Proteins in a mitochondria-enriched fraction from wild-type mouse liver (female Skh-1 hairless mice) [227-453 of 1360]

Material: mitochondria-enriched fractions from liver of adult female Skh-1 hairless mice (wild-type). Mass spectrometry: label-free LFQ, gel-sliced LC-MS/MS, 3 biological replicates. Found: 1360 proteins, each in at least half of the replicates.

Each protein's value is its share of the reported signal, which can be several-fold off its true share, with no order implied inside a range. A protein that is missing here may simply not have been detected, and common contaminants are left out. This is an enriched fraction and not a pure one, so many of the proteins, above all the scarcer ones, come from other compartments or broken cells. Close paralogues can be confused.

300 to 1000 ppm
Gene,Protein,Annotated in
Aadat,"Kynurenine/alpha-aminoadipate aminotransferase, mitochondrial",mitochondrion
Acad8,"Isobutyryl-CoA dehydrogenase, mitochondrial",mitochondrion
Acad9,"Complex I assembly factor ACAD9, mitochondrial",mitochondrion
Acnat2,Acyl-coenzyme A amino acid N-acyltransferase 2,peroxisome
Acp5,Tartrate-resistant acid phosphatase type 5,lysosome
Acsl5,Long-chain-fatty-acid--CoA ligase 5,mitochondrion and endoplasmic reticulum
Amt,"Aminomethyltransferase, mitochondrial",mitochondrion
Apoe,Apolipoprotein E,secreted and extracellular space
Ass1,Argininosuccinate synthase,cytoplasm and cytosol
Atad3a,ATPase family AAA domain-containing protein 3A,mitochondrion
Atp1a1,Sodium/potassium-transporting ATPase subunit alpha-1,cell membrane and basolateral cell membrane
Atp5me,"ATP synthase F(0) complex subunit e, mitochondrial",mitochondrion
Atp5mg,"ATP synthase F(0) complex subunit g, mitochondrial",mitochondrion
Canx,Calnexin,endoplasmic reticulum and mitochondrion
Coq9,"Ubiquinone biosynthesis protein COQ9, mitochondrial",mitochondrion
Cox6b1,Cytochrome c oxidase subunit 6B1,mitochondrion
Crot,Peroxisomal carnitine O-octanoyltransferase,peroxisome
Ctsz,Cathepsin Z,lysosome
Cyc1,"Cytochrome c1, heme protein, mitochondrial",mitochondrion
Cyp1a2,Cytochrome P450 1A2,endoplasmic reticulum and microsome membrane
Cyp2a12,Cytochrome P450 2A12,endoplasmic reticulum and microsome membrane
Cyp2a5,Cytochrome P450 2A5,endoplasmic reticulum and microsome membrane
Cyp2c70,Cytochrome P450 2C70,endoplasmic reticulum and microsome membrane
Cyp2f2,Cytochrome P450 2F2,endoplasmic reticulum and microsome membrane
Cyp3a41a,Cytochrome P450 3A41,endoplasmic reticulum and microsome membrane
Decr2,"Peroxisomal 2,4-dienoyl-CoA reductase [(3E)-enoyl-CoA-producing]",peroxisome
Dhtkd1,2-oxoadipate dehydrogenase complex component E1,mitochondrion
Dlat,"Dihydrolipoyllysine-residue acetyltransferase component of pyruvate dehydrogenase complex, mitochondrial",mitochondrion
Echdc2,"Enoyl-CoA hydratase domain-containing protein 2, mitochondrial",mitochondrion
Echdc3,"Enoyl-CoA hydratase domain-containing protein 3, mitochondrial",mitochondrion
Eef1a1,Elongation factor 1-alpha 1,cytoplasm and nucleus
Eef2,Elongation factor 2,cytoplasm and nucleus
Ethe1,"Persulfide dioxygenase ETHE1, mitochondrial",cytoplasm and nucleus
Fech,"Ferrochelatase, mitochondrial",mitochondrion
Ganab,Neutral alpha-glucosidase AB,endoplasmic reticulum and Golgi
Gc,Vitamin D-binding protein,secreted
Gls2,"Glutaminase liver isoform, mitochondrial",mitochondrion
Glyctk,Glycerate kinase,cytoplasm
Gpd1,"Glycerol-3-phosphate dehydrogenase [NAD(+)], cytoplasmic",cytoplasm
Gpt2,Alanine aminotransferase 2,
Grpel1,"GrpE protein homolog 1, mitochondrial",mitochondrion
Hdhd3,Haloacid dehalogenase-like hydrolase domain-containing protein 3,
Hsd17b13,17-beta-hydroxysteroid dehydrogenase 13,lipid droplet and endoplasmic reticulum
Hsd17b2,Estradiol 17-beta-dehydrogenase 2,endoplasmic reticulum
Hsd17b8,(3R)-3-hydroxyacyl-CoA dehydrogenase,mitochondrion
Hsdl2,Hydroxysteroid dehydrogenase-like protein 2,peroxisome and mitochondrion
Hspa8,Heat shock cognate 71 kDa protein,cytoplasm and melanosome
Hyou1,Hypoxia up-regulated protein 1,endoplasmic reticulum
Igha,Ig alpha chain C region,
Immt,MICOS complex subunit Mic60,mitochondrion
Isoc2a,Isochorismatase domain-containing protein 2A,cytoplasm and nucleus
Keg1,Glycine N-acyltransferase-like protein Keg1,cytoplasm and cytoskeleton
Kmo,Kynurenine 3-monooxygenase,mitochondrion
Krt18,"Keratin, type I cytoskeletal 18",nucleus and cytoplasm
Kyat3,Kynurenine--oxoglutarate transaminase 3,
Lap3,Cytosol aminopeptidase,cytoplasm
Ldhd,"Probable D-lactate dehydrogenase, mitochondrial",mitochondrion
Letm1,Mitochondrial proton/calcium exchanger protein,mitochondrion
Lgals9,Galectin-9,cytoplasm and nucleus
Lipa,Lysosomal acid lipase/cholesteryl ester hydrolase,lysosome
Lonp2,"Lon protease homolog 2, peroxisomal",peroxisome
Lrrc59,Leucine-rich repeat-containing protein 59,microsome membrane and endoplasmic reticulum
Mccc1,"Methylcrotonoyl-CoA carboxylase subunit alpha, mitochondrial",mitochondrion
Mpc2,Mitochondrial pyruvate carrier 2,mitochondrion
Mtch2,Mitochondrial carrier homolog 2,mitochondrion
Mthfd1,"C-1-tetrahydrofolate synthase, cytoplasmic",cytoplasm
Mug1,Murinoglobulin-1,secreted
Ndufa12,NADH dehydrogenase [ubiquinone] 1 alpha subcomplex subunit 12,mitochondrion
Ndufa8,NADH dehydrogenase [ubiquinone] 1 alpha subcomplex subunit 8,mitochondrion
Ndufb10,NADH dehydrogenase [ubiquinone] 1 beta subcomplex subunit 10,mitochondrion
Ndufb4,NADH dehydrogenase [ubiquinone] 1 beta subcomplex subunit 4,mitochondrion
Ndufb8,"NADH dehydrogenase [ubiquinone] 1 beta subcomplex subunit 8, mitochondrial",mitochondrion
Ndufs2,"NADH dehydrogenase [ubiquinone] iron-sulfur protein 2, mitochondrial",mitochondrion
Ndufs3,"NADH dehydrogenase [ubiquinone] iron-sulfur protein 3, mitochondrial",mitochondrion
Nipsnap3b,Protein NipSnap homolog 3B,cytoplasm and cytosol
Nit2,Omega-amidase NIT2,cytoplasm
Pdha1,"Pyruvate dehydrogenase E1 component subunit alpha, somatic form, mitochondrial",mitochondrion
Pdhb,"Pyruvate dehydrogenase E1 component subunit beta, mitochondrial",mitochondrion
Pdia5,Protein disulfide-isomerase A5,endoplasmic reticulum
Phyh,"Phytanoyl-CoA dioxygenase, peroxisomal",peroxisome
Ppt1,Palmitoyl-protein thioesterase 1,lysosome and secreted
Prdx1,Peroxiredoxin-1,cytoplasm
Prdx4,Peroxiredoxin-4,cytoplasm and endoplasmic reticulum
Prodh2,Hydroxyproline dehydrogenase,
Ptgr3,Prostaglandin reductase-3,peroxisome
Rdh7,Retinol dehydrogenase 7,microsome and endoplasmic reticulum
Rida,2-iminobutanoate/2-iminopropanoate deaminase,cytoplasm and nucleus
Rpl6,Large ribosomal subunit protein eL6,cytoplasm and cytosol
Rpl7,Large ribosomal subunit protein uL30,cytoplasm
Rpl7a,Large ribosomal subunit protein eL8,cytoplasm
Rpn2,Dolichyl-diphosphooligosaccharide--protein glycosyltransferase subunit 2,endoplasmic reticulum
Serpina3k,Serine protease inhibitor A3K,secreted
Slc25a1,"Tricarboxylate transport protein, mitochondrial",mitochondrion
Slc25a11,Mitochondrial 2-oxoglutarate/malate carrier protein,mitochondrion
Slc25a15,Mitochondrial ornithine transporter 1,mitochondrion
Snd1,Staphylococcal nuclease domain-containing protein 1,cytoplasm and nucleus
Sod1,Superoxide dismutase [Cu-Zn],cytoplasm and nucleus
Sptan1,"Spectrin alpha chain, non-erythrocytic 1",cytoplasm and cytoskeleton
Sqor,"Sulfide:quinone oxidoreductase, mitochondrial",mitochondrion
Tmt1b,Thiol S-methyltransferase TMT1B,endoplasmic reticulum and lipid droplet
Ugt2a3,UDP-glucuronosyltransferase 2A3,membrane
Ugt2b34,UDP-glucuronosyltransferase,
Ugt2b36,UDP-glucuronosyltransferase,
Uqcrb,Cytochrome b-c1 complex subunit 7,mitochondrion
Uqcrfs1,"Cytochrome b-c1 complex subunit Rieske, mitochondrial",mitochondrion
Uqcrq,Cytochrome b-c1 complex subunit 8,mitochondrion
Vdac2,Non-selective voltage-gated ion channel VDAC2,mitochondrion and membrane
Vwa8,von Willebrand factor A domain-containing protein 8,mitochondrion

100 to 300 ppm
Gene,Name,Annotated in
Abcd2,ATP-binding cassette sub-family D member 2,peroxisome
Acad10,Acyl-CoA dehydrogenase family member 10,
Acadsb,"Short/branched chain specific acyl-CoA dehydrogenase, mitochondrial",mitochondrion
Acbd5,Acyl-CoA-binding domain-containing protein 5,
Acot12,Acetyl-coenzyme A thioesterase,cytoplasm and cytosol
Acot2,"Acyl-coenzyme A thioesterase 2, mitochondrial",mitochondrion
Acsm3,"Acyl-coenzyme A synthetase ACSM3, mitochondrial",mitochondrion
Agl,"Amylo-1,6-glucosidase, 4-alpha-glucanotransferase",
Ak4,"Adenylate kinase 4, mitochondrial",mitochondrion
Apob,Apolipoprotein B-100,cytoplasm and secreted
Ca5a,"Carbonic anhydrase 5A, mitochondrial",mitochondrion
Cbr4,3-oxoacyl-[acyl-carrier-protein] reductase,mitochondrion
Cct2,T-complex protein 1 subunit beta,cytoplasm
Cct3,T-complex protein 1 subunit gamma,cytoplasm
Cct4,T-complex protein 1 subunit delta,cytoplasm and melanosome
Cct5,T-complex protein 1 subunit epsilon,cytoplasm and cytoskeleton
Cct6a,T-complex protein 1 subunit zeta,cytoplasm
Cct7,T-complex protein 1 subunit eta,cytoplasm
Cct8,T-complex protein 1 subunit theta,cytoplasm and cytoskeleton
Chchd3,MICOS complex subunit Mic19,mitochondrion and cytoplasm
Clpx,"ATP-dependent clpX-like chaperone, mitochondrial",mitochondrion
Cltc,Clathrin heavy chain 1,cytoplasmic vesicle membrane and membrane
Clybl,"Citramalyl-CoA lyase, mitochondrial",mitochondrion
Cpq,Carboxypeptidase Q,endoplasmic reticulum and Golgi
Creg1,Protein CREG1,secreted
Ctsa,Lysosomal protective protein,lysosome
Ctsh,Pro-cathepsin H,lysosome
Cyp2c23,Cytochrome P450 2C44,endoplasmic reticulum and microsome membrane
Cyp2c50,Cytochrome P450 2C50,endoplasmic reticulum and microsome membrane
Cyp2j5,Cytochrome P450 2J5,endoplasmic reticulum and microsome membrane
Dhrs1,Dehydrogenase/reductase SDR family member 1,endoplasmic reticulum
Dnaja3,"DnaJ homolog subfamily A member 3, mitochondrial",mitochondrion and cytoplasm
Ebp,"3-beta-hydroxysteroid-Delta(8),Delta(7)-isomerase",endoplasmic reticulum and nucleus
Eml2,Echinoderm microtubule-associated protein-like 2,cytoplasm and cytoskeleton
Endog,"Endonuclease G, mitochondrial",mitochondrion
Erp44,Endoplasmic reticulum resident protein 44,endoplasmic reticulum
Fabp1,"Fatty acid-binding protein, liver",cytoplasm
Fahd1,"Oxaloacetate tautomerase FAHD1, mitochondrial",mitochondrion and cytoplasm
Fdx1,"Adrenodoxin, mitochondrial",mitochondrion
Fga,Fibrinogen alpha chain,secreted
Fgb,Fibrinogen beta chain,secreted
Fgg,Fibrinogen gamma chain,secreted
Fmo4,Dimethylaniline monooxygenase [N-oxide-forming] 4,microsome membrane and endoplasmic reticulum
Fth1,Ferritin heavy chain,cytoplasm and cytoplasmic vesicle
Gaa,Lysosomal alpha-glucosidase,lysosome
Gapdh,Glyceraldehyde-3-phosphate dehydrogenase,cytoplasm and cytosol
Gpam,"Glycerol-3-phosphate acyltransferase 1, mitochondrial",mitochondrion
Gsta3,Glutathione S-transferase A3,cytoplasm
Gstz1,Maleylacetoacetate isomerase,cytoplasm
H6pd,GDH/6PGL endoplasmic bifunctional protein,endoplasmic reticulum
Hagh,"Hydroxyacylglutathione hydrolase, mitochondrial",mitochondrion and cytoplasm
Hdlbp,Vigilin,cytoplasm and nucleus
Hint2,Adenosine 5'-monophosphoramidase HINT2,mitochondrion
Iars2,"Isoleucine--tRNA ligase, mitochondrial",mitochondrion
Idh3a,"Isocitrate dehydrogenase [NAD] subunit alpha, mitochondrial",mitochondrion
Iqgap2,Ras GTPase-activating-like protein IQGAP2,
Krt8,"Keratin, type II cytoskeletal 8",cytoplasm and nucleus
Lactb2,Endoribonuclease LACTB2,mitochondrion
Lamp2,Lysosome-associated membrane glycoprotein 2,lysosome and endosome membrane
Ldha,L-lactate dehydrogenase A chain,cytoplasm
Lgmn,Legumain,lysosome
Lman1,Protein ERGIC-53,endoplasmic reticulum and Golgi
Man2a1,Alpha-mannosidase 2,Golgi
Man2b1,Lysosomal alpha-mannosidase,lysosome
Mecr,"Enoyl-[acyl-carrier-protein] reductase, mitochondrial",mitochondrion
Mettl7a1,"MCG20149, isoform CRA_a",
Mogs,Mannosyl-oligosaccharide glucosidase,endoplasmic reticulum
Mpc1,Mitochondrial pyruvate carrier 1,mitochondrion
Naxe,NAD(P)H-hydrate epimerase,mitochondrion and secreted
Ndufa13,NADH dehydrogenase [ubiquinone] 1 alpha subcomplex subunit 13,mitochondrion and nucleus
Ndufa6,NADH dehydrogenase [ubiquinone] 1 alpha subcomplex subunit 6,mitochondrion
Ndufb11,"NADH dehydrogenase [ubiquinone] 1 beta subcomplex subunit 11, mitochondrial",mitochondrion
Ndufb5,"NADH dehydrogenase [ubiquinone] 1 beta subcomplex subunit 5, mitochondrial",mitochondrion
Ndufb6,NADH dehydrogenase [ubiquinone] 1 beta subcomplex subunit 6,mitochondrion
Ndufb9,NADH dehydrogenase [ubiquinone] 1 beta subcomplex subunit 9,mitochondrion
Ndufc2,NADH dehydrogenase [ubiquinone] 1 subunit C2,mitochondrion
Ndufs7,"NADH dehydrogenase [ubiquinone] iron-sulfur protein 7, mitochondrial",mitochondrion
Ndufv2,"NADH dehydrogenase [ubiquinone] flavoprotein 2, mitochondrial",mitochondrion
Opa1,"Dynamin-like GTPase OPA1, mitochondrial",mitochondrion
Plbd1,Phospholipase B-like 1,lysosome
Pmpca,Mitochondrial-processing peptidase subunit alpha,mitochondrion
Ppa2,"Inorganic pyrophosphatase 2, mitochondrial",mitochondrion
Ppif,"Peptidyl-prolyl cis-trans isomerase F, mitochondrial",mitochondrion
Pzp,Pregnancy zone protein,secreted
Reep6,Receptor expression-enhancing protein 6,endoplasmic reticulum and cytoplasmic vesicle
Rgn,Regucalcin,cytoplasm
Rmdn2,Regulator of microtubule dynamics protein 2,membrane and cytoplasm
Rmdn3,Regulator of microtubule dynamics protein 3,mitochondrion and cytoplasm
Rpl10/Rpl10l,Large ribosomal subunit protein uL16,cytoplasm
Rpl10a,Large ribosomal subunit protein uL1,cytoplasm
Rpl12,Large ribosomal subunit protein uL11,cytoplasm
Rpl13,Large ribosomal subunit protein eL13,cytoplasm
Rpl13a,Large ribosomal subunit protein uL13,cytoplasm
Rpl17,Large ribosomal subunit protein uL22,cytoplasm
Rpl18,Large ribosomal subunit protein eL18,cytoplasm and cytosol
Rpl27,Large ribosomal subunit protein eL27,cytoplasm and cytosol
Rpl3,Large ribosomal subunit protein uL3,nucleus and nucleolus
Rpl5,Large ribosomal subunit protein uL18,cytoplasm and nucleus
Rpl8,Large ribosomal subunit protein uL2,cytoplasm
Rpl9,Large ribosomal subunit protein uL6,cytoplasm
Rplp0,Large ribosomal subunit protein uL10,nucleus and cytoplasm
Rps27a/Ubb/Ubc,Ubiquitin-ribosomal protein eS31 fusion protein,cytoplasm and nucleus
Scarb2,Lysosome membrane protein 2,lysosome
Sec61a1,Protein transport protein Sec61 subunit alpha isoform 1,endoplasmic reticulum
Serpina1c/Serpina1a,Alpha-1-antitrypsin 1-3,secreted
Stoml2,"Stomatin-like protein 2, mitochondrial",cell membrane and mitochondrion
Stt3a,Dolichyl-diphosphooligosaccharide--protein glycosyltransferase subunit STT3A,endoplasmic reticulum
Tecr,Very-long-chain enoyl-CoA reductase,endoplasmic reticulum
Timm44,Mitochondrial import inner membrane translocase subunit TIM44,mitochondrion
Tmem256,Transmembrane protein 256,membrane
Tomm70,Mitochondrial import receptor subunit TOM70,mitochondrion
Tpp1,Tripeptidyl-peptidase 1,lysosome and melanosome
Txndc5,Thioredoxin domain-containing protein 5,endoplasmic reticulum
Txnrd2,"Thioredoxin reductase 2, mitochondrial",mitochondrion
Uggt1,UDP-glucose:glycoprotein glucosyltransferase 1,endoplasmic reticulum
Ugt3a2,UDP-glucuronosyltransferase 3A2,membrane
Vapa,Vesicle-associated membrane protein-associated protein A,endoplasmic reticulum and cell membrane
Vapb,Vesicle-associated membrane protein-associated protein B,endoplasmic reticulum
Vdac3,Non-selective voltage-gated ion channel VDAC3,mitochondrion and membrane